## URA6 (Uridylate kinase), Candida albicans

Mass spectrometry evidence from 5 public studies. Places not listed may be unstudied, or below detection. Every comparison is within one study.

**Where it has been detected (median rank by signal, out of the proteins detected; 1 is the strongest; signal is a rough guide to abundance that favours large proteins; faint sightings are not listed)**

cultured cells; rank 850 of 3600 (3 studies, 620 to 1100)
bone marrow-derived macrophages (Mus musculus with Candida albicans); rank 2100 of 9300 (1 study)

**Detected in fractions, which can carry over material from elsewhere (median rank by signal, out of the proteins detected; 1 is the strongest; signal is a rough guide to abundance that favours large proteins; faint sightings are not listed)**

cultured cells, mitochondria; rank 160 of 2000 (1 study)

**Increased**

Candida albicans SC5314 cells; Lee medium vs YNB minimal medium: 2.1-fold (n=4)